Uncharacterized protein (FTN_0900), Francisella tularensis

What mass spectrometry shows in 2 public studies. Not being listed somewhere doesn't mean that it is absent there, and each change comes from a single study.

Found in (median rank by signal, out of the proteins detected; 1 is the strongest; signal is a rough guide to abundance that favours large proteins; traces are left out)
- cultured cells	no. 550 of 1300 (1 study)

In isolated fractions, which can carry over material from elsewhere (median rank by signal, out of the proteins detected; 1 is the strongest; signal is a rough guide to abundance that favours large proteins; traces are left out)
- cultured cells, membranes	no. 210 of 1100 (1 study)

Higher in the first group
- lpxD1 null mutant vs wild type, both at 18 °C — membrane-enriched fraction of Francisella tularensis subsp. novicida U112 cultures — 2.6-fold (n=3)
- lpxD1 null mutant vs wild type, both at 21 °C — membrane-enriched fraction of Francisella tularensis subsp. novicida U112 cultures — 3.3-fold (n=3)
- lpxD1 null mutant vs wild type, both at 25 °C — membrane-enriched fraction of Francisella tularensis subsp. novicida U112 cultures — 2.3-fold (n=3)